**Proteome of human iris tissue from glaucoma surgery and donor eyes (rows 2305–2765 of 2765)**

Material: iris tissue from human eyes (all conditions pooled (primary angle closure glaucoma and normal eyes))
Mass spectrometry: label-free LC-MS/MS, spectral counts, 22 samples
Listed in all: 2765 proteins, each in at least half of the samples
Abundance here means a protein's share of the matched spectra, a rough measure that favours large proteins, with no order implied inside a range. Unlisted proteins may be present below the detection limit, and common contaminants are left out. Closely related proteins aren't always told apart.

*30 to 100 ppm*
gene name	protein id	description
AAMDC	Q9H7C9	Mth938 domain-containing protein
ABCC4	O15439	ATP-binding cassette sub-family C member 4
ABCF3	Q9NUQ8	ATP-binding cassette sub-family F member 3
ABHD16A	O95870	Phosphatidylserine lipase ABHD16A
ABRAXAS2	Q15018	BRISC complex subunit Abraxas 2
ACAP2	Q15057	Arf-GAP with coiled-coil, ANK repeat and PH domain-containing protein 2
ACIN1	Q9UKV3	Apoptotic chromatin condensation inducer in the nucleus
ACSS1	Q9NUB1	Acetyl-coenzyme A synthetase 2-like, mitochondrial
ADI1	Q9BV57	Acireductone dioxygenase
AGFG1	P52594	Arf-GAP domain and FG repeat-containing protein 1
AGPAT3	Q9NRZ7	1-acyl-sn-glycerol-3-phosphate acyltransferase gamma
AGPS	O00116	Alkyldihydroxyacetonephosphate synthase, peroxisomal
AGTRAP	Q6RW13	Type-1 angiotensin II receptor-associated protein
AKT1S1	Q96B36	Proline-rich AKT1 substrate 1
ALG5	Q9Y673	Dolichyl-phosphate beta-glucosyltransferase
AMDHD2	Q9Y303	N-acetylglucosamine-6-phosphate deacetylase
AP1S2	P56377	AP-1 complex subunit sigma-2
APOC3	P02656	Apolipoprotein C-III
ARAP1	Q96P48	Arf-GAP with Rho-GAP domain, ANK repeat and PH domain-containing protein 1
ARFIP1	P53367	Arfaptin-1
ARHGEF12	Q9NZN5	Rho guanine nucleotide exchange factor 12
ARMC1	Q9NVT9	Armadillo repeat-containing protein 1
ASPSCR1	Q9BZE9	Tether containing UBX domain for GLUT4
ATP2B1	P20020	Plasma membrane calcium-transporting ATPase 1
ATP6AP2	O75787	Renin receptor
BCLAF1	Q9NYF8	Bcl-2-associated transcription factor 1
BOLA2	Q9H3K6	BolA-like protein 2
C11orf54	Q9H0W9	Ester hydrolase C11orf54
C2CD2	Q9Y426	C2 domain-containing protein 2
C6orf120	Q7Z4R8	UPF0669 protein C6orf120
CA14	Q9ULX7	Carbonic anhydrase 14
CBR4	Q8N4T8	3-oxoacyl-[acyl-carrier-protein] reductase
CDC42BPB	Q9Y5S2	Serine/threonine-protein kinase MRCK beta
CDC5L	Q99459	Cell division cycle 5-like protein
CDV3	Q9UKY7	Protein CDV3 homolog
CETN2	P41208	Centrin-2
CHCHD6	Q9BRQ6	MICOS complex subunit MIC25
CHL1	O00533	Neural cell adhesion molecule L1-like protein
CLTA	P09496	Clathrin light chain A
CNTNAP1	P78357	Contactin-associated protein 1
COBLL1	Q53SF7	Cordon-bleu protein-like 1
COL11A1	P12107	Collagen alpha-1(XI) chain
COLGALT1	Q8NBJ5	Procollagen galactosyltransferase 1
COMMD10	Q9Y6G5	COMM domain-containing protein 10
COMMD4	Q9H0A8	COMM domain-containing protein 4
COPE	O14579	Coatomer subunit epsilon
COX7A2	P14406	Cytochrome c oxidase subunit 7A2, mitochondrial
CPM	P14384	Carboxypeptidase M
CPNE5/CPNE8/CPNE9	Q9HCH3	Copine-5
CPOX	P36551	Oxygen-dependent coproporphyrinogen-III oxidase, mitochondrial
CRAT	P43155	Carnitine O-acetyltransferase
CREG1	O75629	Protein CREG1
CSNK2A2	P19784	Casein kinase II subunit alpha'
CTNNA3	Q9UI47	Catenin alpha-3
CYGB	Q8WWM9	Cytoglobin
DARS2	Q6PI48	Aspartate--tRNA ligase, mitochondrial
DCTN6	O00399	Dynactin subunit 6
DDHD2	O94830	Triacylglycerol hydrolase DDHD2
DDI2	Q5TDH0	Protein DDI1 homolog 2
DHRS3	O75911	Short-chain dehydrogenase/reductase 3
DNAJA3	Q96EY1	DnaJ homolog subfamily A member 3, mitochondrial
DNAJB2	P25686	DnaJ homolog subfamily B member 2
DR1	Q01658	Protein Dr1
DSC2	Q02487	Desmocollin-2
ECHDC1	Q9NTX5	Ethylmalonyl-CoA decarboxylase
EDF1	O60869	Endothelial differentiation-related factor 1
EFNB1	P98172	Ephrin-B1
EFNB2	P52799	Ephrin-B2
EIF4A1	P60842	Eukaryotic initiation factor 4A-I
EIF4E	P06730	Eukaryotic translation initiation factor 4E
EIF5B	O60841	Eukaryotic translation initiation factor 5B
EMC3	Q9P0I2	ER membrane protein complex subunit 3
EMC8	O43402	ER membrane protein complex subunit 8
ENG	P17813	Endoglin
EPS8L2	Q9H6S3	Epidermal growth factor receptor kinase substrate 8-like protein 2
ERAP2	Q6P179	Endoplasmic reticulum aminopeptidase 2
EXOC1	Q9NV70	Exocyst complex component 1
EXOC6B	Q9Y2D4	Exocyst complex component 6B
EXOC8	Q8IYI6	Exocyst complex component 8
FAHD2B	Q6P2I3	Oxaloacetate tautomerase FAHD2B, mitochondrial
FAM114A1	Q8IWE2	Protein NOXP20
FAM3C	Q92520	Protein FAM3C
FAM45A	FA45A_HUMAN	Protein FAM45A
FAM98B	Q52LJ0	Protein FAM98B
FBP1	P09467	Fructose-1,6-bisphosphatase 1
FCGR2B/FCGR2C	P31994	Low affinity immunoglobulin gamma Fc region receptor II-b
FN3KRP	Q9HA64	Ketosamine-3-kinase
FTH1	P02794	Ferritin heavy chain
FTL	P02792	Ferritin light chain
FUNDC2	Q9BWH2	FUN14 domain-containing protein 2
FXR1	P51114	RNA-binding protein FXR1
G3BP2	Q9UN86	Ras GTPase-activating protein-binding protein 2
GATM	P50440	Glycine amidinotransferase, mitochondrial
GC	P02774	Vitamin D-binding protein
GCLC	P48506	Glutamate--cysteine ligase catalytic subunit
GFPT1	Q06210	Glutamine--fructose-6-phosphate aminotransferase [isomerizing] 1
GIT1	Q9Y2X7	ARF GTPase-activating protein GIT1
GLYR1	Q49A26	Cytokine-like nuclear factor N-PAC
GNAZ	P19086	Guanine nucleotide-binding protein G(z) subunit alpha
GNB4	Q9HAV0	Guanine nucleotide-binding protein subunit beta-4
GOLGB1	Q14789	Golgin subfamily B member 1
GPAA1	O43292	GPI-anchor transamidase component GPAA1
GPM6B	Q13491	Neuronal membrane glycoprotein M6-b
GPR155	GP155_HUMAN	Integral membrane protein GPR155
GPR180	Q86V85	Integral membrane protein GPR180
GSTZ1	O43708	Maleylacetoacetate isomerase
HDAC2	Q92769	Histone deacetylase 2
HNMT	P50135	Histamine N-methyltransferase
HSBP1	O75506	Heat shock factor-binding protein 1
HYCC1	Q9BYI3	Hyccin
IFT27	Q9BW83	Intraflagellar transport protein 27 homolog
IGF1R	P08069	Insulin-like growth factor 1 receptor
IGHG2	P01859	Immunoglobulin heavy constant gamma 2
IGSF9B	Q9UPX0	Protein turtle homolog B
IL4I1	Q96RQ9	L-amino-acid oxidase
INPP5K	Q9BT40	Inositol polyphosphate 5-phosphatase K
IPO7	O95373	Importin-7
IPO9	Q96P70	Importin-9
ITM2B	Q9Y287	Integral membrane protein 2B
JAGN1	Q8N5M9	Protein jagunal homolog 1
KDELR1	P24390	ER lumen protein-retaining receptor 1
KIF2A	O00139	Kinesin-like protein KIF2A
KRAS	P01116	GTPase KRas
LETMD1	Q6P1Q0	LETM1 domain-containing protein 1
LGALS9	O00182	Galectin-9
LHFPL2	Q6ZUX7	LHFPL tetraspan subfamily member 2 protein
LIPA	P38571	Lysosomal acid lipase/cholesteryl ester hydrolase
LMBRD1	Q9NUN5	Lysosomal cobalamin transport escort protein LMBD1
LRRFIP2	Q9Y608	Leucine-rich repeat flightless-interacting protein 2
LYPLA1	O75608	Acyl-protein thioesterase 1
LYPLA2	O95372	Acyl-protein thioesterase 2
LZTS1	Q9Y250	Leucine zipper putative tumor suppressor 1
MAIP1	Q8WWC4	m-AAA protease-interacting protein 1, mitochondrial
MBLAC2	Q68D91	Acyl-coenzyme A thioesterase MBLAC2
MET	P08581	Hepatocyte growth factor receptor
MICAL1	Q8TDZ2	[F-actin]-monooxygenase MICAL1
MOB4	Q9Y3A3	MOB-like protein phocein
MPP1	Q00013	55 kDa erythrocyte membrane protein
MRI1	Q9BV20	Methylthioribose-1-phosphate isomerase
MROH1	Q8NDA8	Maestro heat-like repeat-containing protein family member 1
MRPL13	Q9BYD1	Large ribosomal subunit protein uL13m
MRPL28	Q13084	Large ribosomal subunit protein bL28m
MRPL4	Q9BYD3	Large ribosomal subunit protein uL4m
MRPS22	P82650	Small ribosomal subunit protein mS22
MRPS9	P82933	Small ribosomal subunit protein uS9m
MTA1	Q13330	Metastasis-associated protein MTA1
MTOR	P42345	Serine/threonine-protein kinase mTOR
MXRA5	Q9NR99	Matrix-remodeling-associated protein 5
MYBBP1A	Q9BQG0	Myb-binding protein 1A
MYDGF	Q969H8	Myeloid-derived growth factor
MYO1E/MYO1F	Q12965	Unconventional myosin-Ie
N4BP3	O15049	NEDD4-binding protein 3
NBAS	A2RRP1	NBAS subunit of NRZ tethering complex
NCS1	P62166	Neuronal calcium sensor 1
NDUFA4	O00483	Cytochrome c oxidase subunit NDUFA4
NDUFA6	P56556	NADH dehydrogenase [ubiquinone] 1 alpha subcomplex subunit 6
NDUFAF2	Q8N183	NADH dehydrogenase [ubiquinone] 1 alpha subcomplex assembly factor 2
NDUFAF3	Q9BU61	NADH dehydrogenase [ubiquinone] 1 alpha subcomplex assembly factor 3
NDUFAF4	Q9P032	NADH dehydrogenase [ubiquinone] 1 alpha subcomplex assembly factor 4
NDUFB1	O75438	NADH dehydrogenase [ubiquinone] 1 beta subcomplex subunit 1
NEDD8	Q15843	Ubiquitin-like protein NEDD8
NELFB	Q8WX92	Negative elongation factor B
NFU1	Q9UMS0	NFU1 iron-sulfur cluster scaffold homolog, mitochondrial
NRBP1	Q9UHY1	Nuclear receptor-binding protein
NT5C2	P49902	Cytosolic purine 5'-nucleotidase
NTM/OPCML	Q9P121	Neurotrimin
NUP133	Q8WUM0	Nuclear pore complex protein Nup133
ODR4	Q5SWX8	Protein odr-4 homolog
OPLAH	O14841	5-oxoprolinase
OSBPL1A	Q9BXW6	Oxysterol-binding protein-related protein 1
PAIP1	Q9H074	Polyadenylate-binding protein-interacting protein 1
PAK1/PAK2/PAK3	Q13153	Serine/threonine-protein kinase PAK 1
PCYT1A	P49585	Choline-phosphate cytidylyltransferase A
PCYT2	Q99447	Ethanolamine-phosphate cytidylyltransferase
PDCD10	Q9BUL8	Programmed cell death protein 10
PDGFRB	P09619	Platelet-derived growth factor receptor beta
PDHX	O00330	Pyruvate dehydrogenase protein X component, mitochondrial
PFAS	O15067	Phosphoribosylformylglycinamidine synthase
PGAM5	Q96HS1	Serine/threonine-protein phosphatase PGAM5, mitochondrial
PHF5A	Q7RTV0	PHD finger-like domain-containing protein 5A
PHYHD1	Q5SRE7	Phytanoyl-CoA dioxygenase domain-containing protein 1
PIGT	Q969N2	GPI-anchor transamidase component PIGT
PITPNB	P48739	Phosphatidylinositol transfer protein beta isoform
PLEKHA6	Q9Y2H5	Pleckstrin homology domain-containing family A member 6
PLGRKT	Q9HBL7	Plasminogen receptor (KT)
PLOD1	Q02809	Procollagen-lysine,2-oxoglutarate 5-dioxygenase 1
PLP1	P60201	Myelin proteolipid protein
PLXNA1	Q9UIW2	Plexin-A1
POGLUT1	Q8NBL1	Protein O-glucosyltransferase 1
POLR2C	P19387	DNA-directed RNA polymerase II subunit RPB3
POTEE	Q6S8J3	POTE ankyrin domain family member E
POTEJ	P0CG39	POTE ankyrin domain family member J
PPM1A	P35813	Protein phosphatase 1A
PPP1R1B	Q9UD71	Protein phosphatase 1 regulatory subunit 1B
PROCR	Q9UNN8	Endothelial protein C receptor
PRUNE2	Q8WUY3	Protein prune homolog 2
PTCD3	Q96EY7	Small ribosomal subunit protein mS39
PTK2	Q05397	Focal adhesion kinase 1
PTN	P21246	Pleiotrophin
PTPRS	Q13332	Receptor-type tyrosine-protein phosphatase S
PTRHD1	Q6GMV3	Putative peptidyl-tRNA hydrolase PTRHD1
PXN	P49023	Paxillin
RAB12	Q6IQ22	Ras-related protein Rab-12
RAB31/RAB22A	Q13636	Ras-related protein Rab-31
RAB5A	P20339	Ras-related protein Rab-5A
RAD21	O60216	Double-strand-break repair protein rad21 homolog
RANGAP1	P46060	Ran GTPase-activating protein 1
RBM14	Q96PK6	RNA-binding protein 14
RBPMS	Q93062	RNA-binding protein with multiple splicing
RDH13	Q8NBN7	Retinol dehydrogenase 13
RECK	O95980	Reversion-inducing cysteine-rich protein with Kazal motifs
RETREG2	Q8NC44	Reticulophagy regulator 2
RGN	Q15493	Regucalcin
RHCG	Q9UBD6	Ammonium transporter Rh type C
RHEB	Q15382	GTP-binding protein Rheb
RIDA	P52758	2-iminobutanoate/2-iminopropanoate deaminase
RNF114	Q9Y508	E3 ubiquitin-protein ligase RNF114
RPL21	P46778	Large ribosomal subunit protein eL21
RPS15	P62841	Small ribosomal subunit protein uS19
RTCA	O00442	RNA 3'-terminal phosphate cyclase
RTN1	Q16799	Reticulon-1
RTN3	O95197	Reticulon-3
RYDEN	RYDEN_HUMAN	Repressor of yield of DENV protein
S100A8	P05109	Protein S100-A8
SAR1B	Q9Y6B6	Small COPII coat GTPase SAR1B
SCAMP1	O15126	Secretory carrier-associated membrane protein 1
SCAMP4	Q969E2	Secretory carrier-associated membrane protein 4
SCFD2	Q8WU76	Sec1 family domain-containing protein 2
SDF2L1	Q9HCN8	Stromal cell-derived factor 2-like protein 1
SDHC	Q99643	Succinate dehydrogenase cytochrome b560 subunit, mitochondrial
SEC24B	O95487	Protein transport protein Sec24B
SELENOH	Q8IZQ5	Selenoprotein H
SEPTIN5	Q99719	Septin-5
SERPINA3	P01011	Alpha-1-antichymotrypsin
SKIV2L	SKIV2_HUMAN	Helicase SKI2W
SLC16A3	O15427	Monocarboxylate transporter 4
SLC25A10	Q9UBX3	Mitochondrial dicarboxylate carrier
SLC25A20	O43772	Mitochondrial carnitine/acylcarnitine carrier protein
SLC2A5	P22732	Solute carrier family 2, facilitated glucose transporter member 5
SLC35A4	L0R6Q1	SLC35A4 upstream open reading frame protein
SLC35F6	Q8N357	Solute carrier family 35 member F6
SLC39A14	Q15043	Metal cation symporter ZIP14
SLC9A1	P19634	Sodium/hydrogen exchanger 1
SMAD2/SMAD3/SMAD9	Q15796	Mothers against decapentaplegic homolog 2
SMARCC1/SMARCC2	Q92922	SWI/SNF complex subunit SMARCC1
SMIM20	Q8N5G0	Small integral membrane protein 20
SMTN	P53814	Smoothelin
SNAP29	O95721	Synaptosomal-associated protein 29
SNAPIN	O95295	SNARE-associated protein Snapin
SNRPE	P62304	Small nuclear ribonucleoprotein E
SNRPF	P62306	Small nuclear ribonucleoprotein F
SNX4	O95219	Sorting nexin-4
SON	P18583	Protein SON
SPART	Q8N0X7	Spartin
SPNS1	Q9H2V7	Protein spinster homolog 1
SPRYD4	Q8WW59	SPRY domain-containing protein 4
SRP19	P09132	Signal recognition particle 19 kDa protein
SRPX	P78539	Sushi repeat-containing protein SRPX
SRR	Q9GZT4	Serine racemase
SRSF11	Q05519	Serine/arginine-rich splicing factor 11
SRSF3	P84103	Serine/arginine-rich splicing factor 3
SRSF4/SRSF6	Q08170	Serine/arginine-rich splicing factor 4
SSPN	Q14714	Sarcospan
STAT5B	P51692	Signal transducer and activator of transcription 5B
STK39	Q9UEW8	STE20/SPS1-related proline-alanine-rich protein kinase
STRN3	Q13033	Striatin-3
STUB1	Q9UNE7	E3 ubiquitin-protein ligase CHIP
SUMO2/SUMO3/SUMO4	P61956	Small ubiquitin-related modifier 2
SUPT16H	Q9Y5B9	FACT complex subunit SPT16
SYN2	Q92777	Synapsin-2
SYNE1	Q8NF91	Nesprin-1
SYNE2	Q8WXH0	Nesprin-2
TANGO2	Q6ICL3	Transport and Golgi organization protein 2 homolog
TAP1	Q03518	Antigen peptide transporter 1
TBC1D4	O60343	TBC1 domain family member 4
TBC1D9B	Q66K14	TBC1 domain family member 9B
TFG	Q92734	Protein TFG
TM7SF3	Q9NS93	Transmembrane 7 superfamily member 3
TMCO1	Q9UM00	Calcium load-activated calcium channel
TMED2	Q15363	Transmembrane emp24 domain-containing protein 2
TMEM126A	Q9H061	Transmembrane protein 126A
TMEM231	Q9H6L2	Transmembrane protein 231
TOP1	P11387	DNA topoisomerase 1
TOR1A	O14656	Torsin-1A
TRMT112	Q9UI30	Multifunctional methyltransferase subunit TRM112-like protein
TSG101	Q99816	Tumor susceptibility gene 101 protein
TSTD1	Q8NFU3	Thiosulfate:glutathione sulfurtransferase
TTC37	TTC37_HUMAN	Tetratricopeptide repeat protein 37
TTC38	Q5R3I4	Tetratricopeptide repeat protein 38
TUBGCP2	Q9BSJ2	Gamma-tubulin complex component 2
TXN2	Q99757	Thioredoxin, mitochondrial
TXNRD2	Q9NNW7	Thioredoxin reductase 2, mitochondrial
TYR	P14679	Tyrosinase
UAP1L1	Q3KQV9	UDP-N-acetylhexosamine pyrophosphorylase-like protein 1
UBA5	Q9GZZ9	Ubiquitin-like modifier-activating enzyme 5
UBE2V1	Q13404	Ubiquitin-conjugating enzyme E2 variant 1
UBXN1	Q04323	UBX domain-containing protein 1
UCHL3	P15374	Ubiquitin carboxyl-terminal hydrolase isozyme L3
UFSP2	Q9NUQ7	Ufm1-specific protease 2
UMPS	P11172	Uridine 5'-monophosphate synthase
UROD	P06132	Uroporphyrinogen decarboxylase
USP39	SNUT2_HUMAN	U4/U6.U5 tri-snRNP-associated protein 2
VBP1	P61758	Prefoldin subunit 3
VKORC1	Q9BQB6	Vitamin K epoxide reductase complex subunit 1
VKORC1L1	Q8N0U8	Vitamin K epoxide reductase complex subunit 1-like protein 1
VPS11	Q9H270	Vacuolar protein sorting-associated protein 11 homolog
VPS16	Q9H269	Vacuolar protein sorting-associated protein 16 homolog
VPS25	Q9BRG1	Vacuolar protein-sorting-associated protein 25
VPS26B	Q4G0F5	Vacuolar protein sorting-associated protein 26B
VPS4B	O75351	Vacuolar protein sorting-associated protein 4B
VPS51	Q9UID3	Vacuolar protein sorting-associated protein 51 homolog
VWA5A	O00534	von Willebrand factor A domain-containing protein 5A
WASF2	Q9Y6W5	Actin-binding protein WASF2
WASF3	Q9UPY6	Actin-binding protein WASF3
WASHC5	Q12768	WASH complex subunit 5
WBP11	Q9Y2W2	WW domain-binding protein 11
WBP2	Q969T9	WW domain-binding protein 2
WDR81	Q562E7	WD repeat-containing protein 81
WDR82	Q6UXN9	WD repeat-containing protein 82
WNK1	Q9H4A3	Serine/threonine-protein kinase WNK1
ZC3HAV1L	Q96H79	Zinc finger CCCH-type antiviral protein 1-like
ZNF185	O15231	Zinc finger protein 185

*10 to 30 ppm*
gene	accession	description
ABCC1	P33527	Multidrug resistance-associated protein 1
ABI1	Q8IZP0	Abl interactor 1
ACOX1	Q15067	Peroxisomal acyl-coenzyme A oxidase 1
ACTL6A	O96019	Actin-like protein 6A
ADGRG1	Q9Y653	Adhesion G-protein coupled receptor G1
ADRA2A	P08913	Alpha-2A adrenergic receptor
AFDN	P55196	Afadin
AHSG	P02765	Alpha-2-HS-glycoprotein
AKAP2	AKAP2_HUMAN	A-kinase anchor protein 2
AKT1	P31749	RAC-alpha serine/threonine-protein kinase
ALDH3B1	P43353	Aldehyde dehydrogenase family 3 member B1
ARFGEF2	Q9Y6D5	Brefeldin A-inhibited guanine nucleotide-exchange protein 2
ARHGEF2	Q92974	Rho guanine nucleotide exchange factor 2
ATP6AP1	Q15904	V-type proton ATPase subunit S1
AUH	Q13825	Methylglutaconyl-CoA hydratase, mitochondrial
BABAM2	Q9NXR7	BRISC and BRCA1-A complex member 2
BAG6	P46379	Large proline-rich protein BAG6
BPHL	Q86WA6	Serine hydrolase BPHL
BPNT2	Q9NX62	Golgi-resident adenosine 3',5'-bisphosphate 3'-phosphatase
C16orf70	CP070_HUMAN	UPF0183 protein C16orf70
CCDC127	Q96BQ5	Coiled-coil domain-containing protein 127
CCDC6	Q16204	Coiled-coil domain-containing protein 6
CD55	P08174	Complement decay-accelerating factor
CEMIP	Q8WUJ3	Cell migration-inducing and hyaluronan-binding protein
CENPV	Q7Z7K6	Centromere protein V
CLIP1	P30622	CAP-Gly domain-containing linker protein 1
CLPTM1	O96005	Putative lipid scramblase CLPTM1
COQ6	Q9Y2Z9	Ubiquinone biosynthesis monooxygenase COQ6, mitochondrial
COX6C	P09669	Cytochrome c oxidase subunit 6C
CPAMD8	Q8IZJ3	C3 and PZP-like alpha-2-macroglobulin domain-containing protein 8
CRTAP	O75718	Cartilage-associated protein
CTNNAL1	Q9UBT7	Alpha-catulin
DEFA1/DEFA3	P59665	Neutrophil defensin 1
DFFA	O00273	DNA fragmentation factor subunit alpha
DHX30	Q7L2E3	ATP-dependent RNA helicase DHX30
DIP2B	Q9P265	Disco-interacting protein 2 homolog B
DNAJC3	Q13217	DnaJ homolog subfamily C member 3
DPP3	Q9NY33	Dipeptidyl peptidase 3
EDNRB	P24530	Endothelin receptor type B
ERICH5	Q6P6B1	Glutamate-rich protein 5
EWSR1	Q01844	RNA-binding protein EWS
FBLL1	A6NHQ2	RNA 2'-O-methyltransferase FBLL1
FKBP11	Q9NYL4	Peptidyl-prolyl cis-trans isomerase FKBP11
GET4	Q7L5D6	Golgi to ER traffic protein 4 homolog
GHITM	Q9H3K2	Growth hormone-inducible transmembrane protein
GK3/GK	Q14409	Glycerol kinase 3
GNS	P15586	N-acetylglucosamine-6-sulfatase
GRPEL1	Q9HAV7	GrpE protein homolog 1, mitochondrial
GSTM5	P46439	Glutathione S-transferase Mu 5
HSPA12B	Q96MM6	Heat shock 70 kDa protein 12B
IBA57	Q5T440	Iron-sulfur cluster assembly factor IBA57, mitochondrial
IFIT3	O14879	Interferon-induced protein with tetratricopeptide repeats 3
IK	Q13123	Protein Red
IRF2BPL	Q9H1B7	Probable E3 ubiquitin-protein ligase IRF2BPL
ISCU	Q9H1K1	Iron-sulfur cluster assembly enzyme ISCU
JAM2	P57087	Junctional adhesion molecule B
JPH2	Q9BR39	Junctophilin-2
KIAA1217	Q5T5P2	Sickle tail protein homolog
KIF4A/KIF4B	O95239	Chromosome-associated kinesin KIF4A
KPNA1/KPNA5/KPNA6	P52294	Importin subunit alpha-5
KRT18	P05783	Keratin, type I cytoskeletal 18
LACTB	P83111	Serine beta-lactamase-like protein LACTB, mitochondrial
LMF2	Q9BU23	Lipase maturation factor 2
LSM4	Q9Y4Z0	U6 snRNA-associated Sm-like protein LSm4
MAPK10	P53779	Mitogen-activated protein kinase 10
MAPRE2	Q15555	Microtubule-associated protein RP/EB family member 2
MAPRE3	Q9UPY8	Microtubule-associated protein RP/EB family member 3
MGARP	Q8TDB4	Protein MGARP
MMP14	P50281	Matrix metalloproteinase-14
MRPL12	P52815	Large ribosomal subunit protein bL12m
MRPL15	Q9P015	Large ribosomal subunit protein uL15m
MRPS6	P82932	Small ribosomal subunit protein bS6m
MSRB2	Q9Y3D2	Methionine-R-sulfoxide reductase B2, mitochondrial
MYEF2	Q9P2K5	Myelin expression factor 2
MYRIP	Q8NFW9	Rab effector MyRIP
NASP	P49321	Nuclear autoantigenic sperm protein
NCBP1	Q09161	Nuclear cap-binding protein subunit 1
NEK6/NEK7	Q9HC98	Serine/threonine-protein kinase Nek6
NFIA/NFIC/NFIX	Q12857	Nuclear factor 1 A-type
NFIX	Q14938	Nuclear factor 1 X-type
NT5DC3	Q86UY8	5'-nucleotidase domain-containing protein 3
PABPN1	Q86U42	Polyadenylate-binding protein 2
PCYOX1L	Q8NBM8	Prenylcysteine oxidase 1-like
PDPR	Q8NCN5	Pyruvate dehydrogenase phosphatase regulatory subunit, mitochondrial
PFDN1	O60925	Prefoldin subunit 1
PFDN4	Q9NQP4	Prefoldin subunit 4
PGK2	P07205	Phosphoglycerate kinase 2
PIP4K2B	P78356	Phosphatidylinositol 5-phosphate 4-kinase type-2 beta
PPIH	O43447	Peptidyl-prolyl cis-trans isomerase H
PPP1R3G	B7ZBB8	Protein phosphatase 1 regulatory subunit 3G
PRPF31	Q8WWY3	U4/U6 small nuclear ribonucleoprotein Prp31
PRPS2	P11908	Ribose-phosphate pyrophosphokinase 2
PTMS	P20962	Parathymosin
PTPRF	P10586	Receptor-type tyrosine-protein phosphatase F
RAB11FIP1	Q6WKZ4	Rab11 family-interacting protein 1
RAB11FIP5	Q9BXF6	Rab11 family-interacting protein 5
RAD23A	P54725	UV excision repair protein RAD23 homolog A
RBBP9	O75884	Serine hydrolase RBBP9
RELA	Q04206	Transcription factor p65
RNMT	O43148	mRNA cap guanine-N(7) methyltransferase
RPE	Q96AT9	Ribulose-phosphate 3-epimerase
RPL34	P49207	Large ribosomal subunit protein eL34
SAP18	O00422	Histone deacetylase complex subunit SAP18
SCAMP2	O15127	Secretory carrier-associated membrane protein 2
SCN7A	Q01118	Sodium channel protein type 7 subunit alpha
SCYL1	Q96KG9	N-terminal kinase-like protein
SF3A2	Q15428	Splicing factor 3A subunit 2
SFRP1	Q8N474	Secreted frizzled-related protein 1
SLIRP	Q9GZT3	SRA stem-loop-interacting RNA-binding protein, mitochondrial
SMARCA2/SMARCA4	P51531	SWI/SNF-related matrix-associated actin-dependent regulator of chromatin subfamily A member 2
SMPD4	Q9NXE4	Sphingomyelin phosphodiesterase 4
SNRNP70	P08621	U1 small nuclear ribonucleoprotein 70 kDa
SNRPB2	P08579	U2 small nuclear ribonucleoprotein B''
SNX17	Q15036	Sorting nexin-17
SPEN	Q96T58	Msx2-interacting protein
SRP54	P61011	Signal recognition particle subunit SRP54
SRPRA	P08240	Signal recognition particle receptor subunit alpha
SSH3	Q8TE77	Protein phosphatase Slingshot homolog 3
STAT6	P42226	Signal transducer and activator of transcription 6
SULT1C2	O00338	Sulfotransferase 1C2
TBC1D15/TBC1D17	Q8TC07	TBC1 domain family member 15
TM9SF4	Q92544	Transmembrane 9 superfamily member 4
TMED8	Q6PL24	Protein TMED8
TMEM70	Q9BUB7	Transmembrane protein 70, mitochondrial
TMUB1	Q9BVT8	Transmembrane and ubiquitin-like domain-containing protein 1
TMX2	Q9Y320	Thioredoxin-related transmembrane protein 2
TNS3	Q68CZ2	Tensin-3
TP53BP1	Q12888	TP53-binding protein 1
TP53I11	O14683	Tumor protein p53-inducible protein 11
TRIP6	Q15654	Thyroid receptor-interacting protein 6
TSPAN9	O75954	Tetraspanin-9
UBAP2L	Q14157	Ubiquitin-associated protein 2-like
UBLCP1	Q8WVY7	Ubiquitin-like domain-containing CTD phosphatase 1
USP47	Q96K76	Ubiquitin carboxyl-terminal hydrolase 47
VIT	Q6UXI7	Vitrin
WASHC1/WASH4P	A8K0Z3	WASH complex subunit 1
WASHC2A/WASHC2C	Q641Q2	WASH complex subunit 2A
WASL	O00401	Actin nucleation-promoting factor WASL
ZBTB20	Q9HC78	Zinc finger and BTB domain-containing protein 20